**Mus musculus Srsf11 – Serine and arginine-rich splicing factor 11**

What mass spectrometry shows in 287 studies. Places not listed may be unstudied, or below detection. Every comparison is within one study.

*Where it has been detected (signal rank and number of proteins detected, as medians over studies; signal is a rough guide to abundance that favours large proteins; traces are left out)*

- hepatoma cells; no. 330 of 8600 (1 study)
- pluripotent stem cells; no. 650 of 7000 (1 study)
- embryonic cerebral cortex; no. 680 of 6200 (2 studies, 570 to 790)
- Hepa 1-6 cells; no. 710 of 4500 (1 study)
- femur; no. 870 of 6200 (1 study)
- pelvis; no. 900 of 6100 (1 study)
- preCFU-E bone marrow progenitors; no. 800 of 4400 (1 study)
- forearm bone; no. 990 of 6400 (1 study)
- IMG microglial cells; no. 1100 of 7700 (2 studies, 750 to 1400)
- neural stem cells; no. 730 of 3400 (1 study)
- preMegE bone marrow progenitors; no. 830 of 4200 (1 study)
- hematopoietic progenitor cells; no. 1000 of 6600 (1 study)
- KP-1 cells; no. 790 of 3600 (1 study)
- neocortex; no. 960 of 5100 (1 study)
- microglia; no. 1000 of 5800 (4 studies, 880 to 1200)
- intestinal crypts; no. 900 of 4100 (1 study)
- lung tumor-derived cells; no. 600 of 1800 (1 study)
- Renca cells; no. 450 of 920 (1 study)
- KPK cells; no. 890 of 3700 (1 study)
- somites; no. 1300 of 7500 (1 study)
- CD8+ T cells; no. 1200 of 6500 (9 studies, middle half 1000 to 1500)
- pancreatic epithelial cells; no. 1100 of 5400 (1 study)
- anterior presomitic mesoderm; no. 1300 of 7500 (1 study)
- spleen T cells; no. 900 of 3300 (1 study)
- pancreatic cancer cells; no. 1300 of 7100 (1 study)
- thymus; no. 1400 of 8000 (1 study)
- embryonic stem cells; no. 1100 of 4900 (14 studies, middle half 880 to 1600)
- neural progenitor cells; no. 990 of 3700 (2 studies, 570 to 1400)
- spleen B cells; no. 1300 of 5900 (2 studies, 1200 to 1300)
- B cells; no. 1300 of 6000 (3 studies, 1000 to 1300)
- mast cells; no. 1400 of 6600 (1 study)
- mIMCD-3 cells; no. 1200 of 4700 (1 study)
- posterior presomitic mesoderm; no. 1500 of 7400 (1 study)
- retina; no. 1100 of 4500 (5 studies, 1000 to 1700)
- lung fibroblasts; no. 1400 of 7100 (1 study)
- activated B cells; no. 1500 of 7800 (2 studies)
- marginal zone B cells; no. 1200 of 4900 (1 study)
- splenic marginal zone B cells; no. 1200 of 4900 (1 study)
- pre-B cells; no. 980 of 3100 (1 study)
- glomerulus; no. 1500 of 7400 (2 studies, 1100 to 1900)
- lineage-negative bone marrow cells; no. 1100 of 4000 (1 study)
- kidney medullary cells; no. 1200 of 4200 (1 study)
- Hoxb8 progenitor cells; no. 1300 of 4800 (1 study)
- intestine; no. 1700 of 7800 (2 studies, 1000 to 2300)
- naive CD4+ T cells; no. 1100 of 3100 (1 study)
- C2C12 cells; no. 1600 of 7200 (1 study)
- spinal cord neural stem cells; no. 1400 of 5400 (1 study)
- Ba/F3 cells; no. 1400 of 4900 (3 studies, 1300 to 1900)
- spermatogonia; no. 1300 of 4600 (1 study)
- T cells; no. 1400 of 5100 (2 studies, 1400 to 1500)
- blood progenitor cells; no. 1800 of 8300 (1 study)
- peritoneal macrophages; no. 1700 of 6800 (1 study)
- primary myoblasts; no. 1400 of 5000 (2 studies, 1400 to 1500)
- CD4+ T cells; no. 1700 of 7100 (6 studies, 1200 to 2900)
- skin fibroblasts; no. 1500 of 5400 (1 study)
- CGR8 cells; no. 1600 of 6000 (1 study)
- cerebellum; no. 1600 of 6000 (5 studies, 1000 to 2800)
- cytotoxic T cells; no. 1700 of 6600 (5 studies, 1400 to 2000)
- embryonic fibroblasts; no. 1700 of 6400 (11 studies, middle half 1500 to 1900)
- fibroblasts; no. 1700 of 6400 (2 studies, 1300 to 2100)
- lymph node T cells; no. 1800 of 7000 (1 study)
- naive CD8+ T cells; no. 1500 of 4700 (2 studies, 1300 to 1700)
- AML cells; no. 1600 of 5600 (1 study)
- spinal cord stem cell cultures; no. 1500 of 4900 (1 study)
- bone marrow monocytes; no. 1400 of 4100 (1 study)
- intestinal epithelial cells; no. 1800 of 7300 (1 study)
- lung neutrophils; no. 1300 of 3800 (1 study)
- spleen; no. 1900 of 7500 (5 studies, 1400 to 3100)
- gastruloids; no. 1600 of 5000 (1 study)
- cortical neurons; no. 1700 of 6000 (5 studies, 1200 to 2100)
- NSC-34 cells; no. 1800 of 6300 (1 study)
- mini-oocytes; no. 1800 of 6000 (1 study)
- Pfa1 cells; no. 1400 of 4100 (1 study)
- LM3 cells; no. 1700 of 5800 (1 study)
- NCU10K cells; no. 1400 of 3600 (1 study)
- splenic red pulp macrophages; no. 1900 of 6400 (1 study)
- cultured microglia; no. 2000 of 7000 (1 study)
- embryo; no. 1800 of 5700 (1 study)
- testis; no. 2100 of 7200 (3 studies, 1300 to 2400)
- gonadal white adipocytes; no. 2100 of 7600 (1 study)
- NIH-3T3 cells; no. 1800 of 5400 (2 studies, 1500 to 2100)
- Th2 cells; no. 2100 of 7200 (2 studies, 1500 to 2700)
- iKras PDAC cells; no. 1800 of 5100 (1 study)
- morula; no. 1400 of 3300 (1 study)
- head; no. 1900 of 5800 (1 study)
- dorsal root ganglion macrophages; no. 1100 of 1900 (1 study)
- BV-2 cells; no. 1700 of 4300 (4 studies, 1000 to 2100)
- skin; no. 1900 of 5400 (2 studies, 1700 to 2100)
- AML12 cells; no. 1600 of 3900 (2 studies, 1300 to 1900)
- MH22a cells; no. 2100 of 6300 (1 study)
- calvaria; no. 1800 of 4600 (1 study)
- astrocytes; no. 2100 of 6200 (1 study)
- brain endothelial cells; no. 2000 of 5500 (3 studies, 1600 to 2200)
- RAW264.7 cells (Mus musculus with Streptococcus suis); no. 1400 of 2800 (1 study)
- nucleus pulposus; no. 1800 of 4300 (1 study)
- hepatocytes; no. 2300 of 7100 (2 studies, 1600 to 3000)
- bEnd.3 cells; no. 2000 of 5600 (1 study)
- adipose tissue; no. 2200 of 6500 (1 study)
- osteoclasts; no. 1600 of 3400 (1 study)
- pancreatic islets; no. 2200 of 5900 (3 studies, 2100 to 2200)
- immortalized bone marrow-derived macrophages; no. 1600 of 3200 (2 studies)
- 3T3-L1 adipocytes; no. 1500 of 3000 (1 study)
- Th17 cells; no. 2200 of 6000 (1 study)
- bone marrow; no. 2500 of 7600 (2 studies, 1700 to 3300)
- N9 microglia; no. 2300 of 6300 (1 study)
- cortical cultures; no. 1500 of 2700 (2 studies, 380 to 2600)
- bone marrow-derived macrophages; no. 2300 of 6200 (4 studies, 1700 to 3000)
- cecal submucosal edema; no. 1400 of 2100 (1 study)
- hippocampal neurons; no. 2600 of 7300 (2 studies, 2100 to 3000)
- Hoxb8-derived macrophages; no. 2000 of 4300 (1 study)
- liver sinusoidal endothelial cells; no. 2500 of 6500 (1 study)
- lung; no. 2600 of 7000 (7 studies, 1500 to 3400)
- kidney; no. 2600 of 6700 (8 studies, middle half 1600 to 3000)
- muscle; no. 1900 of 3500 (1 study)
- tail tendon; no. 1500 of 2300 (1 study)
- bone marrow neutrophils; no. 2100 of 4200 (1 study)
- colon; no. 2800 of 7500 (1 study)
- blood myeloid cells; no. 2500 of 6000 (1 study)
- abscess interface (Mus musculus with Staphylococcus aureus); no. 1500 of 2200 (1 study)
- induced regulatory T cells; no. 2000 of 3800 (1 study)
- large intestine; no. 2900 of 7300 (1 study)
- small intestine; no. 2400 of 5200 (1 study)
- LLC cells; no. 2500 of 5500 (1 study)
- peritoneal exudate cells; no. 2400 of 4700 (1 study)
- blood basophils; no. 2100 of 3700 (1 study)
- Hoxb8-derived neutrophils; no. 2200 of 3900 (1 study)
- reprogrammed hepatocytes; no. 2200 of 3800 (1 study)
- cortical astrocytes; no. 2900 of 6500 (1 study)
- glomerular endothelial cells; no. 2300 of 4000 (1 study)
- cortico-hippocampal neurons; no. 2300 of 4000 (1 study)
- bone marrow inflammatory monocytes; no. 3000 of 6700 (1 study)
- B16 cells; no. 2800 of 5600 (1 study)
- cortical cultures (Mus musculus with Human alphaherpesvirus 1); no. 2400 of 4100 (1 study)
- forebrain; no. 3300 of 7600 (1 study)
- liver; no. 2900 of 5700 (24 studies, middle half 2200 to 3100)
- heart; no. 2800 of 5500 (5 studies, 1900 to 3700)
- primary neurons; no. 3800 of 9200 (1 study)
- kidney glomerulus; no. 3800 of 8800 (1 study)
- cultured hippocampal neurons; no. 2700 of 4400 (1 study)
- preosteoclasts; no. 3000 of 5600 (1 study)
- alveolar type 2 cells; no. 2500 of 3700 (1 study)
- liver endothelial cells; no. 2600 of 4100 (1 study)
- brain; no. 3200 of 6000 (16 studies, middle half 2800 to 3800)
- peritoneal mast cells; no. 2900 of 4700 (1 study)
- dentate gyrus; no. 2900 of 4700 (1 study)
- stomach; no. 3800 of 7700 (3 studies, 2300 to 3900)
- left atrium; no. 3200 of 5500 (1 study)
- gonadal adipose tissue; no. 3500 of 6400 (1 study)
- hypothalamus; no. 3400 of 6200 (2 studies, 2700 to 4100)
- right ventricle; no. 3100 of 5000 (2 studies, 3100 to 3200)
- brown adipose tissue; no. 3100 of 4700 (1 study)
- left ventricle; no. 3100 of 4900 (2 studies, 3100 to 3200)
- nucleus accumbens; no. 3300 of 5400 (1 study)
- ileum; no. 3500 of 6100 (1 study)
- retinal progenitor cells; no. 3200 of 4700 (1 study)
- cortex; no. 3700 of 6700 (1 study)
- hippocampus; no. 3800 of 6700 (11 studies, middle half 2500 to 4000)
- subcutaneous white adipose tissue; no. 3700 of 6100 (1 study)
- cerebral cortex; no. 4000 of 7000 (3 studies, 3100 to 4500)
- proximal colon; no. 3800 of 5900 (1 study)
- small intestine epithelium; no. 3400 of 4900 (1 study)
- MIN6 cells; no. 3700 of 5600 (2 studies, 2000 to 5400)
- cancer-associated fibroblasts; no. 3700 of 5500 (1 study)
- right atrium; no. 3700 of 5500 (1 study)
- thalamus; no. 4700 of 8800 (1 study)
- distal colon; no. 3900 of 6000 (1 study)
- ML-1 cells; no. 4300 of 7000 (1 study)
- prefrontal cortex; no. 4100 of 6400 (1 study)
- pancreas; no. 4700 of 7900 (1 study)
- thoracic aorta; no. 4800 of 7900 (1 study)

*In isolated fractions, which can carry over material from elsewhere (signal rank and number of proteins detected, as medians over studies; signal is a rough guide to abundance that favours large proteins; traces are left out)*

- iKras PDAC cells, RNA-bound proteins (OOPS interface); no. 200 of 2200 (1 study)
- M1 myeloid leukemia cells, cell surface; no. 140 of 990 (1 study)
- liver, nucleus; no. 280 of 2800 (1 study)
- liver, pericentric heterochromatin; no. 260 of 2100 (1 study)
- embryonic stem cells, nuclear extract; no. 360 of 3800 (1 study)
- pluripotent stem cells, chromatin; no. 460 of 5600 (1 study)
- embryonic fibroblasts, chromatin gradient fraction 5; no. 150 of 570 (1 study)
- pachytene/diplotene/diakinesis spermatocytes, chromatin; no. 300 of 2000 (1 study)
- brain, nucleus; no. 440 of 3100 (1 study)
- forebrain excitatory neurons, nucleus; no. 380 of 2100 (1 study)
- embryonic stem cells, chromatin; no. 530 of 3500 (5 studies, 280 to 1200)
- embryonic stem cells, nucleus; no. 670 of 4200 (3 studies, 400 to 1100)
- liver, nuclear extract; no. 950 of 6500 (1 study)
- epiblast stem cells, chromatin; no. 770 of 4000 (1 study)
- brain, pericentric heterochromatin; no. 680 of 2800 (1 study)
- early differentiated embryonic stem cells, chromatin; no. 830 of 4200 (1 study)
- kidney, nuclear extract; no. 1200 of 7200 (1 study)
- hepatic stellate cells, membranes; no. 1100 of 3900 (1 study)
- lung, nuclear extract; no. 1600 of 7400 (1 study)
- bone marrow neutrophils, neutrophil extracellular traps (Mus musculus with SFTS virus); no. 1200 of 4200 (1 study)
- C2C12 cells, cytoplasm; no. 1500 of 6900 (1 study)
- bone marrow neutrophils, neutrophil extracellular traps; no. 1300 of 4600 (1 study)
- stem cells, chromatin; no. 1300 of 4600 (1 study)
- brain microvessels, microvascular fragments; no. 2700 of 9100 (1 study)

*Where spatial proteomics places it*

- nucleus; RAW264.7 cells

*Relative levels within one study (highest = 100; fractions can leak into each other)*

- glomerular endothelial cells 100, mesangial cells 34, podocytes 25
- liver nucleus 100, liver pericentric heterochromatin 90, brain nucleus 64, brain pericentric heterochromatin 23
- microglia 100, BV-2 cells 29, cultured microglia 26
- liver 100, small intestine 82, large intestine 75, kidney 68, down to heart 37

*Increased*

- trametinib plus nintedanib (3 days) vs untreated [secreted proteins in concentrated culture supernatant of mouse 9091 pancreatic cancer cells]: quantified only in 9091 day 3 (n=3)
- trametinib plus nintedanib (7 days) vs untreated [secreted proteins in concentrated culture supernatant of mouse 9091 pancreatic cancer cells]: quantified only in 9091 day 7 (n=3)
- wild-type Citrobacter rodentium infection vs uninfected [intestinal epithelial cells isolated from the colon of mice]: 1.3-fold (n=2)
- unilateral ureteral obstruction vs sham operation [kidney of adult mice]: 2.3-fold (n=5)
- CDAHFD vs regular chow [liver of mice]: 2.6-fold (n=6)
- 4F mini-oocytes (day 21) vs in vivo fully grown oocytes [oocyte-like cells (mini-oocytes) induced in culture from mouse embryonic stem cells vs fully grown oocytes collected from ovaries of mice]: 12-fold (n=3)
- 8F mini-oocytes (day 21) vs in vivo fully grown oocytes [oocyte-like cells (mini-oocytes) induced in culture from mouse embryonic stem cells vs fully grown oocytes collected from ovaries of mice]: 7.2-fold (n=3)

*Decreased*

- activated vs naive [primary B cells from mouse lymph nodes]: 1.7-fold (n=3)
- 4 weeks vs 1 week of age [brain of C57BL/6J mice]: 1.6-fold (n=9)
- CYLD-deficient vs wild-type, day 4 of reprogramming [mouse embryonic fibroblasts and early iPSC colonies during reprogramming with Yamanaka factors]: 1.7-fold (n=3)
- day 3 vs day 0 of reprogramming, CYLD-deficient [mouse embryonic fibroblasts and early iPSC colonies during reprogramming with Yamanaka factors]: 2-fold (n=3)
- 48 h vs 0 h [mouse embryonic stem cell-derived gastruloids]: 1.8-fold (n=3)
- day 4 neutrophils vs day 0 progenitors, control cells [neutrophils differentiated from mouse Hoxb8 cells for 4 days vs mouse Hoxb8 cell-derived progenitors, before differentiation]: 2-fold (n=3)
- 4 weeks vs 1 week of age [kidney of C57BL/6J mice]: 2.2-fold (n=10)
- alectinib vs DMSO [mouse lung tumor-derived cells expressing Eml4-Alk variant 1]: 2.7-fold (n=4)
- lorlatinib vs DMSO [mouse lung tumor-derived cells expressing Eml4-Alk variant 1]: 2-fold (n=4)
- postnatal day 5 vs day 2 [oocytes isolated from mouse ovaries]: 1.7-fold (n=6)
- postnatal day 10 vs day 5 [oocytes isolated from mouse ovaries]: 1.6-fold (n=6)
- postnatal day 15 vs day 10 [oocytes isolated from mouse ovaries]: 3.4-fold (n=6)
- beta-cell Vps41 knockout vs floxed control [pancreatic islets of female mice]: 1.7-fold (n=3)

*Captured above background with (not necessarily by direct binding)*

- anti-RBM5 rabbit antibody pull-down vs no-antibody control, wild type [brain tissue of wild-type and R6/2 Huntington's disease model mice, co-immunoprecipitation]: 2.9-fold (n=4)
- anti-RBM5 mouse antibody pull-down vs no-antibody control, R6/2 model [brain tissue of wild-type and R6/2 Huntington's disease model mice, co-immunoprecipitation]: 2.8-fold (n=4)
- TRF2 ChIP vs IgG ChIP [ChIP pull-downs of crosslinked chromatin from mouse R1E embryonic stem cells]: 3.1-fold (n=4)
- anti-ARGLU1 pull-down vs IgG, both vehicle-treated [RIME antibody pull-downs from mouse Neuro-2a cells]: quantified only in ARGLU1 vehicle (n=2)
- 5' triphosphate ssRNA vs 5' hydroxyl ssRNA [nucleic acid affinity pull-downs from lysates of mouse RAW 264.7 macrophages]: 11-fold (n=4)

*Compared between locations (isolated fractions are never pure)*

- brain capillary fraction vs whole brain lysate [Mus musculus]: 1.6-fold higher (n=4)
- isolated brain endothelial cells vs full brain tissue [Mus musculus]: 2.1-fold higher (n=4)
- cerebellum vs frontal cortex [Mus musculus]: 1.5-fold higher (n=8)
- kidney vs brain [Mus musculus]: 1.6-fold higher (n=2)
- liver vs brain [Mus musculus]: 1.5-fold higher (n=2)
- lung vs liver, ZT7 [Mus musculus nuclear extract]: 2.2-fold lower (n=3)
- mesangial cells vs endothelial cells [Mus musculus]: 2.3-fold lower (n=5)
- podocytes vs endothelial cells [Mus musculus]: 3.2-fold lower (n=5)

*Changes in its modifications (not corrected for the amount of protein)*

- S14 phosphorylation (E9Q6E5): MEK inhibitor vs DMSO [mouse Ba/F3 pro-B cells expressing JAK2 V617F]: 1.7-fold lower (n=4)
- S14 phosphorylation (E9Q6E5): Ybx1 shRNA knockdown vs non-targeting shRNA [mouse Ba/F3 pro-B cells expressing JAK2 V617F]: 2.1-fold higher (n=4)
- S2 and/or S3 phosphorylation (E9Q6E5): 4OHT induction of cRAF-ErT2 (2 h) vs non-induced, both with DMSO [Erk1-knockout, Erk2-null mouse embryonic stem cells expressing analogue-sensitive Erk2 Q103A and inducible cRAF-ErT2]: 1.3-fold higher (n=3)
- S217 phosphorylation (F6RDI8): BCNU and auranofin (2 h) vs untreated, both stimulated with insulin [3T3-L1 adipocytes differentiated in culture from fibroblasts]: 1.7-fold higher (n=4)
- S217 phosphorylation (F6RDI8): insulin stimulation vs no insulin, both untreated [3T3-L1 adipocytes differentiated in culture from fibroblasts]: 2.3-fold higher (n=4)
- S217 phosphorylation (F6RDI8): 32 °C vs 37 °C, both in 350 mOsm/l medium [quiescent primary lung fibroblasts from mice, grown to confluence in culture]: 1.4-fold lower (n=2)
- S235 phosphorylation (E9Q6E5): insulin (100 nM, 10 min) vs no insulin, in control cells [mouse 3T3-L1 adipocytes differentiated in culture]: 1.9-fold higher (n=6)
- S235 phosphorylation (E9Q6E5): insulin (100 nM, 10 min) vs no insulin, in dexamethasone-treated cells [mouse 3T3-L1 adipocytes differentiated in culture]: 2.4-fold higher (n=4)
- S235 phosphorylation (E9Q6E5): insulin (100 nM, 10 min) vs no insulin, in antimycin A-treated cells [mouse 3T3-L1 adipocytes differentiated in culture]: 2.3-fold higher (n=4)
- S235 phosphorylation (E9Q6E5): chronic insulin vs untreated, both insulin-stimulated [mouse 3T3-L1 adipocytes differentiated in culture]: 4.4-fold lower (n=4)
- S235 phosphorylation (E9Q6E5): TNF vs untreated, both insulin-stimulated [mouse 3T3-L1 adipocytes differentiated in culture]: 1.9-fold lower (n=4)
- S235 phosphorylation (E9Q6E5): ruxolitinib and EPO vs EPO alone, wild-type JAK2 [mouse Ba/F3 pro-B cells expressing JAK2]: 1.7-fold lower (n=4)
- S237 phosphorylation (E9Q6E5): chronic insulin vs untreated, both insulin-stimulated [mouse 3T3-L1 adipocytes differentiated in culture]: 5.7-fold lower (n=4)
- S3 phosphorylation (E9Q6E5): TNF vs untreated, both insulin-stimulated [mouse 3T3-L1 adipocytes differentiated in culture]: 1.6-fold lower (n=4)
- S3 phosphorylation (E9Q6E5): Ybx1 shRNA knockdown vs non-targeting shRNA [mouse Ba/F3 pro-B cells expressing JAK2 V617F]: 1.6-fold higher (n=4)
- S348 phosphorylation (F6RDI8): quizartinib (24 h) vs untreated [mouse Ba/F3 cells expressing FLT3-ITD with the insertion in the juxtamembrane domain]: 3-fold higher (n=4)
- S394 and/or S396 and/or S398 phosphorylation (E9Q6E5): chronic insulin vs untreated, both insulin-stimulated [mouse 3T3-L1 adipocytes differentiated in culture]: 1.5-fold lower (n=4)
- S394 and/or S396 and/or S398 phosphorylation (E9Q6E5): TNF vs untreated, both insulin-stimulated [mouse 3T3-L1 adipocytes differentiated in culture]: 1.5-fold lower (n=4)
- S396 and/or S398 phosphorylation (E9Q6E5): ruxolitinib and EPO vs EPO alone, wild-type JAK2 [mouse Ba/F3 pro-B cells expressing JAK2]: 200-fold lower (n=4)
- S440 phosphorylation (E9Q6E5): ruxolitinib and EPO vs EPO alone, wild-type JAK2 [mouse Ba/F3 pro-B cells expressing JAK2]: 2.2-fold lower (n=4)
- S440 phosphorylation (E9Q6E5): pilocarpine-induced status epilepticus vs mock treatment, both 4 h after, diazepam given to both [hippocampus of adult male C57BL/6N mice]: 2.7-fold higher (n=4)
- S440 phosphorylation (E9Q6E5): pilocarpine-induced status epilepticus vs mock treatment, both 24 h after, diazepam given to both [hippocampus of adult male C57BL/6N mice]: 1.7-fold higher (n=4)
- S442 phosphorylation (E9Q6E5): JAK2 V617F vs wild-type JAK2, both untreated [mouse Ba/F3 pro-B cells expressing JAK2]: 1.7-fold lower (n=4)
- S477 phosphorylation (E9Q6E5): JAK2 V617F vs wild-type JAK2, both untreated [mouse Ba/F3 pro-B cells expressing JAK2]: 2.2-fold lower (n=4)
- S72 phosphorylation (F6XR65): ruxolitinib and EPO vs EPO alone, wild-type JAK2 [mouse Ba/F3 pro-B cells expressing JAK2]: 1.8-fold higher (n=4)
- S75 phosphorylation (F6XR65): ruxolitinib and EPO vs EPO alone, wild-type JAK2 [mouse Ba/F3 pro-B cells expressing JAK2]: 1.6-fold higher (n=4)